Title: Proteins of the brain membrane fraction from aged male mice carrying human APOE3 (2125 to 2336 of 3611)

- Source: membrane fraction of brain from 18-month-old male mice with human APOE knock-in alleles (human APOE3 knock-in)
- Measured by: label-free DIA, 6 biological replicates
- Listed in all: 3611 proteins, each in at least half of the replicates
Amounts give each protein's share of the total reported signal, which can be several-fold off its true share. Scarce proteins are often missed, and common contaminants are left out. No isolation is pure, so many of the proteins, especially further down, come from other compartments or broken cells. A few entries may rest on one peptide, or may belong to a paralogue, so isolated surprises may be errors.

Sez6l2 (Seizure 6-like protein 2): 49 ppm, known location: cell membrane and endoplasmic reticulum; Cat (Catalase): 49 ppm, known location: peroxisome; Rasa3 (Ras GTPase-activating protein 3): 49 ppm; Fhl1 (Four and a half LIM domains protein 1): 49 ppm, known location: cytoplasm and nucleus; Bcl2l1 (Bcl-2-like protein 1): 49 ppm, known location: mitochondrion and nucleus; Rp2 (Protein XRP2): 49 ppm, known location: cell membrane and cell projection; Snap29 (Synaptosomal-associated protein 29): 49 ppm, known location: cytoplasm and Golgi; Dnajb4 (DnaJ homolog subfamily B member 4): 49 ppm, known location: cytoplasm and cell membrane; Avl9 (Late secretory pathway protein AVL9 homolog): 49 ppm, known location: recycling endosome and membrane; Epb41 (Protein 4.1): 49 ppm, known location: nucleus and cytoplasm; Rabl6 (Rab-like protein 6): 49 ppm, known location: nucleus and cytoplasm.
Brsk2 (Serine/threonine-protein kinase BRSK2): 49 ppm, known location: cytoplasm and cytoskeleton; Zc2hc1a (Zinc finger C2HC domain-containing protein 1A): 49 ppm; Slc7a11 (Cystine/glutamate transporter): 49 ppm, known location: cell membrane and cell projection; Rasal1 (RasGAP-activating-like protein 1): 49 ppm; Grm5 (Metabotropic glutamate receptor 5): 48 ppm, known location: cell membrane; Bcap31 (B-cell receptor-associated protein 31): 48 ppm, known location: endoplasmic reticulum; Tmem43 (Transmembrane protein 43): 48 ppm, known location: endoplasmic reticulum and nucleus; Nipsnap3b (Protein NipSnap homolog 3B): 48 ppm, known location: cytoplasm and cytosol; Cpm (Carboxypeptidase M): 48 ppm, known location: cell membrane; Dhrs7b (Dehydrogenase/reductase SDR family member 7B): 48 ppm, known location: endoplasmic reticulum; Pex14 (Peroxisomal membrane protein PEX14): 48 ppm, known location: peroxisome.
Erlin1 (Erlin-1): 48 ppm, known location: endoplasmic reticulum; Nedd4l (E3 ubiquitin-protein ligase NEDD4-like): 48 ppm, known location: cytoplasm and Golgi; Psmd8 (26S proteasome non-ATPase regulatory subunit 8): 48 ppm; Cept1 (Choline/ethanolaminephosphotransferase 1): 48 ppm, known location: endoplasmic reticulum and nucleus; Fah (Fumarylacetoacetase): 48 ppm; Aldh4a1 (Delta-1-pyrroline-5-carboxylate dehydrogenase, mitochondrial): 48 ppm, known location: mitochondrion; Trp53i11 (Tumor protein p53-inducible protein 11): 48 ppm, known location: membrane; Psmd2 (26S proteasome non-ATPase regulatory subunit 2): 48 ppm; Carmil2 (Capping protein, Arp2/3 and myosin-I linker protein 2): 48 ppm, known location: cytoplasm and cytoskeleton; Fn3k (Fructosamine-3-kinase): 48 ppm; Lamp2 (Lysosome-associated membrane glycoprotein 2): 47 ppm, known location: lysosome and endosome membrane.
Apex1 (DNA repair nuclease/redox regulator APEX1): 47 ppm, known location: nucleus and nucleolus; Rdh11 (Retinol dehydrogenase 11): 47 ppm, known location: endoplasmic reticulum; Skic8 (Superkiller complex protein 8): 47 ppm, known location: nucleus and cytoplasm; Preb (Guanine nucleotide-exchange factor SEC12): 47 ppm, known location: endoplasmic reticulum and nucleus; Trpv2 (Transient receptor potential cation channel subfamily V member 2): 47 ppm, known location: cell membrane and cytoplasm; Itm2b (Integral membrane protein 2B): 47 ppm, known location: Golgi and cell membrane; Exoc8 (Exocyst complex component 8): 47 ppm, known location: cytoplasm and perinuclear region; Lypla1 (Acyl-protein thioesterase 1): 47 ppm, known location: cytoplasm and cell membrane; Sltm (SAFB-like transcription modulator): 47 ppm, known location: nucleus; Plgrkt (Plasminogen receptor (KT)): 47 ppm, known location: cell membrane; Mecr (Enoyl-[acyl-carrier-protein] reductase, mitochondrial): 47 ppm, known location: mitochondrion.
Ppp3r2 (Calcineurin subunit B type 2): 47 ppm, known location: mitochondrion; Nit1 (Deaminated glutathione amidase): 47 ppm, known location: mitochondrion and cytoplasm; Farsa (Phenylalanine--tRNA ligase alpha subunit): 47 ppm, known location: cytoplasm; Abhd3 (Phospholipase ABHD3): 47 ppm, known location: membrane; Pgam5 (Serine/threonine-protein phosphatase PGAM5, mitochondrial): 47 ppm, known location: mitochondrion; Rbm25 (RNA-binding protein 25): 47 ppm, known location: nucleus and cytoplasm; Vgf (Neurosecretory protein VGF): 47 ppm, known location: secreted and cytoplasmic vesicle; Pde6d (Retinal rod rhodopsin-sensitive cGMP 3',5'-cyclic phosphodiesterase subunit delta): 47 ppm, known location: cytoplasm and cytosol; Pnpla8 (Calcium-independent phospholipase A2-gamma): 47 ppm, known location: endoplasmic reticulum and mitochondrion; Znf207 (BUB3-interacting and GLEBS motif-containing protein ZNF207): 47 ppm, known location: nucleus and chromosome; Fam234b (Protein FAM234B): 47 ppm, known location: membrane and Golgi.
Tmem109 (Voltage-gated monoatomic cation channel TMEM109): 47 ppm, known location: nucleus and endoplasmic reticulum; Cpne4 (Copine-4): 47 ppm; Arhgef33 (Rho guanine nucleotide exchange factor 33): 47 ppm; Mon2 (Protein MON2 homolog): 47 ppm, known location: early endosome membrane; Plpbp (Pyridoxal phosphate homeostasis protein): 46 ppm; Plcl2 (Inactive phospholipase C-like protein 2): 46 ppm, known location: cytoplasm; Nisch (Nischarin): 46 ppm, known location: cell membrane and cytoplasm; Nherf2 (Na(+)/H(+) exchange regulatory cofactor NHE-RF2): 46 ppm, known location: endomembrane system and nucleus; Txnrd1 (Thioredoxin reductase 1, cytoplasmic): 46 ppm, known location: cytoplasm; Appl1 (DCC-interacting protein 13-alpha): 46 ppm, known location: early endosome membrane and nucleus; Tubg1 (Tubulin gamma-1 chain): 46 ppm, known location: cytoplasm and cytoskeleton.
Stam (Signal transducing adapter molecule 1): 46 ppm, known location: cytoplasm and early endosome membrane; Aimp1 (Aminoacyl tRNA synthase complex-interacting multifunctional protein 1): 46 ppm, known location: nucleus and cytoplasm; Impact (Protein IMPACT): 46 ppm, known location: cytoplasm; Prmt1 (Protein arginine N-methyltransferase 1): 46 ppm, known location: nucleus and nucleoplasm; Gls2 (Glutaminase liver isoform, mitochondrial): 46 ppm, known location: mitochondrion; Dnajb1 (DnaJ homolog subfamily B member 1): 46 ppm, known location: cytoplasm and nucleus; Ptk2b (Protein-tyrosine kinase 2-beta): 46 ppm, known location: cytoplasm and perinuclear region; Cacng3 (Voltage-dependent calcium channel gamma-3 subunit): 46 ppm, known location: membrane; Agap1 (Arf-GAP with GTPase, ANK repeat and PH domain-containing protein 1): 46 ppm, known location: cytoplasm; Enoph1 (Enolase-phosphatase E1): 46 ppm, known location: cytoplasm and nucleus; Ap1g1 (AP-1 complex subunit gamma-1): 46 ppm, known location: Golgi and cytoplasmic vesicle.
Pdpk1 (3-phosphoinositide-dependent protein kinase 1): 46 ppm, known location: cytoplasm and nucleus; Cd38 (ADP-ribosyl cyclase/cyclic ADP-ribose hydrolase 1): 46 ppm, known location: membrane; Abcf2 (ATP-binding cassette sub-family F member 2): 46 ppm; Ermp1 (Endoplasmic reticulum metallopeptidase 1): 46 ppm, known location: endoplasmic reticulum; Ptp4a1 (Protein tyrosine phosphatase type IVA 1): 46 ppm, known location: cell membrane and early endosome; C2cd4c (C2 calcium-dependent domain-containing protein 4C): 46 ppm; Bcas3 (BCAS3 microtubule associated cell migration factor): 46 ppm, known location: nucleus and cytoplasm; Pcbp3 (Poly(rC)-binding protein 3): 46 ppm, known location: cytoplasm; Dpm1 (Dolichol-phosphate mannosyltransferase subunit 1): 46 ppm, known location: endoplasmic reticulum; Gnpda2 (Glucosamine-6-phosphate deaminase 2): 45 ppm, known location: cytoplasm; Slc25a14 (Brain mitochondrial carrier protein 1): 45 ppm, known location: mitochondrion.
Fam98b (Protein FAM98B): 45 ppm, known location: nucleus and cytoplasm; Taco1 (Translational activator of cytochrome c oxidase 1): 45 ppm, known location: mitochondrion; Dcakd (Dephospho-CoA kinase domain-containing protein): 45 ppm; Fmn2 (Formin-2): 45 ppm, known location: cytoplasm and cytoskeleton; Dhrs4 (Dehydrogenase/reductase SDR family member 4): 45 ppm, known location: peroxisome; Fnbp1 (Formin-binding protein 1): 45 ppm, known location: cytoplasm and cytoskeleton; Emb (Embigin): 45 ppm, known location: cell membrane and synapse; Clint1 (Clathrin interactor 1): 45 ppm, known location: cytoplasm and perinuclear region; Psmd11 (26S proteasome non-ATPase regulatory subunit 11): 45 ppm; Limch1 (LIM and calponin homology domains-containing protein 1): 45 ppm, known location: cytoplasm and cytoskeleton; Baiap3 (BAI1-associated protein 3): 45 ppm, known location: cytoplasm and cytosol.
Rasgrf1 (Ras-specific guanine nucleotide-releasing factor 1): 45 ppm; Eif1b (Eukaryotic translation initiation factor 1b): 45 ppm; Caprin1 (Caprin-1): 45 ppm, known location: cytoplasm and cytoplasmic ribonucleoprotein granule; Akr1b8 (Aldose reductase-related protein 2): 45 ppm, known location: cytoplasm; Ddah2 (Putative hydrolase DDAH2): 45 ppm, known location: cytoplasm and mitochondrion; Numb (Protein numb homolog): 45 ppm, known location: cell membrane and endosome membrane; Map2k4 (Dual specificity mitogen-activated protein kinase kinase 4): 45 ppm, known location: cytoplasm and nucleus; Timm10 (Mitochondrial import inner membrane translocase subunit Tim10): 45 ppm, known location: mitochondrion; Thrap3 (Thyroid hormone receptor-associated protein 3): 45 ppm, known location: nucleus and nucleoplasm; Sh3gl3 (Endophilin-A3): 45 ppm, known location: cytoplasm and early endosome membrane; Mtmr2 (Phosphatidylinositol-3,5-bisphosphate 3-phosphatase MTMR2): 45 ppm, known location: cytoplasm and early endosome membrane.
Plxnb2 (Plexin-B2): 45 ppm, known location: cell membrane; Macrod1 (ADP-ribose glycohydrolase MACROD1): 45 ppm, known location: nucleus; Plcb3 (1-phosphatidylinositol 4,5-bisphosphate phosphodiesterase beta-3): 45 ppm, known location: cytoplasm and membrane; Farsb (Phenylalanine--tRNA ligase beta subunit): 45 ppm, known location: cytoplasm; Pgm3 (Phosphoacetylglucosamine mutase): 44 ppm; Gfm1 (Elongation factor G, mitochondrial): 44 ppm, known location: mitochondrion; Emc3 (ER membrane protein complex subunit 3): 44 ppm, known location: endoplasmic reticulum; Ampd2 (AMP deaminase 2): 44 ppm; Gcdh (Glutaryl-CoA dehydrogenase, mitochondrial): 44 ppm, known location: mitochondrion; Fkbp1b (Peptidyl-prolyl cis-trans isomerase FKBP1B): 44 ppm, known location: cytoplasm and sarcoplasmic reticulum; Dad1 (Dolichyl-diphosphooligosaccharide--protein glycosyltransferase subunit DAD1): 44 ppm, known location: endoplasmic reticulum.
Nucb1 (Nucleobindin-1): 44 ppm, known location: Golgi and cytoplasm; Cdkl5 (Cyclin-dependent kinase-like 5): 44 ppm, known location: nucleus and cytoplasm; Set (Protein SET): 44 ppm, known location: cytoplasm and cytosol; Cope (Coatomer subunit epsilon): 44 ppm, known location: cytoplasm and Golgi; Tspan9 (Tetraspanin-9): 44 ppm, known location: membrane; Aifm3 (Apoptosis-inducing factor 3): 44 ppm, known location: mitochondrion; Arf4 (ADP-ribosylation factor 4): 44 ppm, known location: Golgi and membrane; Rab9b (Ras-related protein Rab-9B): 44 ppm, known location: cell membrane and cytoplasmic vesicle; Nwd2 (NACHT and WD repeat domain-containing protein 2): 44 ppm; Slc1a1 (Excitatory amino acid transporter 3): 44 ppm, known location: cell membrane and apical cell membrane; Camsap3 (Calmodulin-regulated spectrin-associated protein 3): 44 ppm, known location: cytoplasm and cytoskeleton.
Clptm1 (Putative lipid scramblase CLPTM1): 43 ppm, known location: membrane; Ppm1a (Protein phosphatase 1A): 43 ppm, known location: nucleus and cytoplasm; Rasgrf2 (Ras-specific guanine nucleotide-releasing factor 2): 43 ppm, known location: cytoplasm and cell membrane; Txndc5 (Thioredoxin domain-containing protein 5): 43 ppm, known location: endoplasmic reticulum; Zfyve1 (Zinc finger FYVE domain-containing protein 1): 43 ppm, known location: Golgi and endoplasmic reticulum; Fbxl16 (F-box/LRR-repeat protein 16): 43 ppm; Wnk2 (Serine/threonine-protein kinase WNK2): 43 ppm, known location: cytoplasm and cell membrane; Prrc2c (Protein PRRC2C): 43 ppm, known location: cytoplasm and stress granule; Gmfb (Glia maturation factor beta): 43 ppm; Nfs1 (Cysteine desulfurase): 43 ppm, known location: mitochondrion; Mat2b (Methionine adenosyltransferase 2 subunit beta): 43 ppm.
Cdh10 (Cadherin-10): 43 ppm, known location: cell membrane; Slc23a2 (Solute carrier family 23 member 2): 43 ppm, known location: cell membrane; Tdrkh (Tudor and KH domain-containing protein): 43 ppm, known location: cytoplasm and mitochondrion; Gstz1 (Maleylacetoacetate isomerase): 43 ppm, known location: cytoplasm; Ndufaf4 (NADH dehydrogenase [ubiquinone] 1 alpha subcomplex assembly factor 4): 43 ppm, known location: mitochondrion and membrane; Irgm1 (Immunity-related GTPase family M protein 1): 43 ppm, known location: Golgi and cell membrane; Top2b (DNA topoisomerase 2-beta): 43 ppm, known location: nucleus and nucleolus; Serinc5 (Serine incorporator 5): 43 ppm, known location: cell membrane; Mprip (Myosin phosphatase Rho-interacting protein): 43 ppm, known location: cytoplasm and cytoskeleton; Iqsec3 (IQ motif and SEC7 domain-containing protein 3): 43 ppm, known location: cytoplasm and postsynaptic density; Nadk2 (NAD kinase 2, mitochondrial): 43 ppm, known location: mitochondrion.
Gmps (GMP synthase [glutamine-hydrolyzing]): 43 ppm, known location: cytoplasm and cytosol; Pgap1 (GPI inositol-deacylase): 43 ppm, known location: endoplasmic reticulum; Isca1 (Iron-sulfur cluster assembly 1 homolog, mitochondrial): 43 ppm, known location: mitochondrion; Mark1 (Serine/threonine-protein kinase MARK1): 43 ppm, known location: cell membrane and cytoplasm; Fkbp3 (Peptidyl-prolyl cis-trans isomerase FKBP3): 43 ppm, known location: nucleus; Dazap1 (DAZ-associated protein 1): 43 ppm, known location: cytoplasm and nucleus; Iglon5 (IgLON family member 5): 42 ppm, known location: secreted; Ildr2 (Immunoglobulin-like domain-containing receptor 2): 42 ppm, known location: endoplasmic reticulum and cell junction; Ech1 (Delta(3,5)-Delta(2,4)-dienoyl-CoA isomerase, mitochondrial): 42 ppm, known location: mitochondrion and peroxisome; Ube3c (Ubiquitin-protein ligase E3C): 42 ppm; Prx (Periaxin): 42 ppm, known location: cell membrane and cell junction.
Seh1l (Nucleoporin SEH1): 42 ppm, known location: chromosome and centromere; Kyat3 (Kynurenine--oxoglutarate transaminase 3): 42 ppm; Cpsf6 (Cleavage and polyadenylation specificity factor subunit 6): 42 ppm, known location: nucleus and nucleoplasm; Ubp1 (Upstream-binding protein 1): 42 ppm, known location: nucleus; Smarcc2 (SWI/SNF complex subunit SMARCC2): 42 ppm, known location: nucleus; Kcna4 (Potassium voltage-gated channel subfamily A member 4): 42 ppm, known location: cell membrane and cell projection; Mboat7 (Membrane-bound acylglycerophosphatidylinositol O-acyltransferase MBOAT7): 42 ppm, known location: endoplasmic reticulum; Hnrnpll (Heterogeneous nuclear ribonucleoprotein L-like): 42 ppm; Adpgk (ADP-dependent glucokinase): 42 ppm, known location: secreted; Akap12 (A-kinase anchor protein 12): 42 ppm, known location: cytoplasm and cytoskeleton; Gaa (Lysosomal alpha-glucosidase): 42 ppm, known location: lysosome.
Lemd3 (Inner nuclear membrane protein Man1): 42 ppm, known location: nucleus; Cnnm2 (Metal transporter CNNM2): 42 ppm, known location: cell membrane; Arhgap21 (Rho GTPase-activating protein 21): 42 ppm, known location: Golgi and cell junction; Nolc1 (Nucleolar and coiled-body phosphoprotein 1): 42 ppm, known location: nucleus and nucleolus; Eif3a (Eukaryotic translation initiation factor 3 subunit A): 42 ppm, known location: cytoplasm and cytoskeleton; Vwa5a (von Willebrand factor A domain-containing protein 5A): 42 ppm; Gde1 (Glycerophosphodiester phosphodiesterase 1): 42 ppm, known location: cell membrane and cytoplasmic vesicle membrane; Naca (Nascent polypeptide-associated complex subunit alpha, muscle-specific form): 42 ppm, known location: cytoplasm and nucleus; Dip2a (Disco-interacting protein 2 homolog A): 42 ppm, known location: cell membrane and mitochondrion; Glyr1 (Cytokine-like nuclear factor N-PAC): 42 ppm, known location: nucleus and chromosome; Vamp3 (Vesicle-associated membrane protein 3): 42 ppm, known location: early endosome membrane and recycling endosome membrane.
Clip1 (CAP-Gly domain-containing linker protein 1): 41 ppm, known location: cytoplasm and cytoskeleton; Kif5a (Kinesin heavy chain isoform 5A): 41 ppm, known location: cytoplasm and perinuclear region; Uchl3 (Ubiquitin carboxyl-terminal hydrolase isozyme L3): 41 ppm, known location: cytoplasm; Acox1 (Peroxisomal acyl-coenzyme A oxidase 1): 41 ppm, known location: peroxisome; Ubap2l (Ubiquitin-associated protein 2-like): 41 ppm, known location: nucleus and chromosome; Hsdl2 (Hydroxysteroid dehydrogenase-like protein 2): 41 ppm, known location: peroxisome and mitochondrion; Acin1 (Apoptotic chromatin condensation inducer in the nucleus): 41 ppm, known location: nucleus and nucleoplasm; Myo1c (Unconventional myosin-Ic): 41 ppm, known location: cytoplasm and nucleus; Specc1 (Cytospin-B): 41 ppm, known location: nucleus and membrane; Upf1 (Regulator of nonsense transcripts 1): 41 ppm, known location: cytoplasm and p-body; Strip2 (Striatin-interacting proteins 2): 41 ppm, known location: cytoplasm.
Ephx2 (Bifunctional epoxide hydrolase 2): 41 ppm, known location: cytoplasm and peroxisome; Clcn4 (H(+)/Cl(-) exchange transporter 4): 41 ppm, known location: early endosome membrane and late endosome membrane; Cd44 (CD44 antigen): 41 ppm, known location: cell membrane and cell projection; Rgs14 (Regulator of G-protein signaling 14): 41 ppm, known location: nucleus and pml body; Nln (Neurolysin, mitochondrial): 41 ppm, known location: mitochondrion and cytoplasm; Hdac2 (Histone deacetylase 2): 41 ppm, known location: nucleus and cytoplasm; Apod (Apolipoprotein D): 41 ppm, known location: secreted; Eif4g3 (Eukaryotic translation initiation factor 4 gamma 3): 41 ppm; Nlgn4l (Neuroligin 4-like): 41 ppm, known location: cell membrane and postsynaptic cell membrane; Stk24 (Serine/threonine-protein kinase 24): 41 ppm, known location: cytoplasm and nucleus; Sorcs2 (VPS10 domain-containing receptor SorCS2): 41 ppm, known location: cell membrane and cell projection.
Rundc3a (RUN domain-containing protein 3A): 41 ppm; Arfip2 (Arfaptin-2): 41 ppm, known location: Golgi; Itch (E3 ubiquitin-protein ligase Itchy): 41 ppm, known location: cell membrane and cytoplasm.